# Polar metabolites in the kidney of non-irradiated, saline-infused mice

Adult mice received repeated retro-orbital infusions of saline over two weeks, the control for an iron-dextran model of transfusional iron overload. They were not irradiated, and their kidneys were collected a few days later. Small polar molecules were extracted with methanol, acetonitrile and water and measured by reversed-phase liquid chromatography–mass spectrometry in positive ion mode.

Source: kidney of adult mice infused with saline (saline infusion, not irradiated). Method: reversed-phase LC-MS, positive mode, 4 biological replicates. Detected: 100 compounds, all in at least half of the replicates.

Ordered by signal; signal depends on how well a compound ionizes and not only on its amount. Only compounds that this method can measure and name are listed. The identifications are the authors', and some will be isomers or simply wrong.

Choline; Valine; Hypoxanthine; Creatine; Leucine or Isoleucine; Carnitine; Nicotinamide; Glutamic acid; Alanine; CAR 2:0; Guanidoacetic acid; Glutamine; Proline; Methionine; Tyrosine; Cysteine.
Inosine; Phenylalanine; Glycine; Tryptophan; Xanthine; Lysine; Threonine; Aspartic acid; Histidine; Dimethylglycine; Adenosine; Anthranilic acid; CAR 3:0; Serine; Arginine; Acetylcholine.
gamma-Glutamylglutamine; Creatinine; 5,6-Dihydrothymine; 5-Hydroxyisouric acid; Asparagine; gamma-Glutamylalanine; Guanosine; NAD+; Picolinic acid; GMP; N-Acetylornithine; Cysteinylglycine; S-Adenosylhomocysteine; CAR 5:0;OH; Cystine; Indole-3-acetic acid.
Ornithine; 5,6-Dihydrouracil; Guanine; Hypotaurine; CAR 16:0; CAR 4:0; CAR 4:0;OH; Indole; Carnosine; CAR 20:4; CAR 14:0; Citrulline; 6-Phosphogluconic acid; CAR 4:0;DC; CoA 18:2; Thymidine.
gamma-Glutamylputrescine; CAR 18:1; CAR 18:2;OH; NADP+; 5'-Phosphoribosyl-N-formylglycinamide; CAR 14:1; gamma-Glutamyl-gamma-aminobutyric acid; CAR 6:0; Spermidine; CAR 18:0; CAR 16:1; Homocysteine; Sphingosine; Epinephrine; Homocarnosine; 2-Oxoarginine.
S-Lactoylglutathione; CAR 12:0; FMN; Pantetheine 4'-phosphate; Indoxyl; Pyridoxamine 5'-phosphate; Allantoic acid; UDP; CAR 8:0; S-Adenosylmethionine; 6-Hydroxykynurenic acid; Spermine; CAR 12:1; Putrescine; CAR 10:1; CAR 5:1.
CAR 6:0;DC; CAR 8:1; CTP; Indole-3-acetaldehyde.

Choline and valine lead the list, followed by the purine breakdown product hypoxanthine, then creatine, leucine or isoleucine, carnitine and nicotinamide. Many short- and long-chain acylcarnitines are detected, consistent with the kidney's heavy use of fatty acid oxidation. These are positive-mode data, so sugars and organic acids such as TCA cycle intermediates are poorly represented.